ZNF552 Zinc finger protein 552 in Homo sapiens

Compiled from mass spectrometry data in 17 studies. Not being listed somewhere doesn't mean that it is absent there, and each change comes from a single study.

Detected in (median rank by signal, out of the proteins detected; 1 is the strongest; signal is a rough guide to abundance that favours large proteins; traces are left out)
- naive pluripotent stem cells [rank 2700 of 4300 (1 study)]
- Caco-2 cells [rank 4200 of 7100 (2 studies, 3900 to 4500)]
- D283 Med cells [rank 4900 of 9600 (1 study)]
- Caco-2 cells (Homo sapiens with Severe acute respiratory syndrome coronavirus 2) [rank 4600 of 7400 (1 study)]
- Calu-3 cells [rank 4800 of 7400 (1 study)]
- trophectoderm-like cells [rank 5200 of 8600 (1 study)]

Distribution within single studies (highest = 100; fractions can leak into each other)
- T47D cells 100, HCC1419 cells 87, CAL-51 cells 52, HCC1143 cells 49, down to BT-20 cells 31
- SUM185PE cells 100, HCC1937 cells 44, HCC2157 cells 43, MDA-MB-468 cells 37, down to BT-549 cells 28

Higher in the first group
- day 7 of neuronal differentiation vs undifferentiated iPSCs [human KOLF2.1J iPSCs differentiated into neurons in culture]: 2.2× (n=5)
- day 10 of neuronal differentiation vs undifferentiated iPSCs [human KOLF2.1J iPSCs differentiated into neurons in culture]: 1.8× (n=5)
- day 14 of neuronal differentiation vs undifferentiated iPSCs [human KOLF2.1J iPSCs differentiated into neurons in culture]: 2.8× (n=5)
- day 21 of neuronal differentiation vs undifferentiated iPSCs [human KOLF2.1J iPSCs differentiated into neurons in culture]: 3.8× (n=5)
- day 28 of neuronal differentiation vs undifferentiated iPSCs [human KOLF2.1J iPSCs differentiated into neurons in culture]: 2.8× (n=5)
- day 4 of differentiation vs day 0 iPSCs [human Ff-I01 iPSCs differentiated into hepatocyte-like cells in 2D culture]: 1.8× (n=2)
- day 9 of differentiation vs day 0 iPSCs [human Ff-I01 iPSCs differentiated into hepatocyte-like cells in 2D culture]: 1.6× (n=3)

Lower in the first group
- influenza A virus infection (18 h) vs mock [human A549 cells]: quantified only in mock (n=3)
- SARS-CoV-2 infection (24 h) vs mock [human Calu-3 cells]: 1.5× (n=3)
- embryoid body differentiation vs undifferentiated stem cells [embryoid bodies differentiated from human H9 embryonic stem cells vs human H9 embryonic stem cells]: 1.6× (n=3)
- CB039 (24 h) vs DMSO [human HCT-116 colon cancer cells]: 1.6× (n=4)
- PHD2 and GSTP1 double knockout vs control [human HT29 colorectal cancer cells]: quantified only in Control (n=3)
- induced hepatocytes vs iPSCs, both control [induced hepatocytes differentiated from human iPSCs in culture vs human induced pluripotent stem cells]: 2× (n=5)
- day 14 of neuronal induction vs undifferentiated iPSCs [human iPSC-derived cells carrying doxycycline-inducible NGN2, cultured feeder-free]: quantified only in iPSC (n=3)
- compound T (48 h) vs DMSO [human LNCaP cells]: 2.4× (n=3)
- E14 (1 µM, 18 h) vs DMSO [human MM.1S multiple myeloma cells]: 2.4× (n=4)
- compound T (48 h) vs DMSO [human PC3 cells]: 1.8× (n=3)
- 2% DMSO vs N2B27 medium without DMSO [human naive pluripotent stem cells differentiated in 2D culture toward trophectoderm]: 1.7×